## Poly(A)-specific ribonuclease PNLDC1 (PNLDC1) in Homo sapiens

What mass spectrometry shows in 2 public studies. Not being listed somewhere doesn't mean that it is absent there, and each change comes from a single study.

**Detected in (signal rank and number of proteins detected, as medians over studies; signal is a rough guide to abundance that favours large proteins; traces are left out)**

oocytes | no. 400 of 1900 (1 study)
germinal vesicle oocytes | no. 1800 of 6000 (1 study)

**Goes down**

in vivo matured MII vs germinal vesicle stage — human oocytes — 2.1-fold (n=12)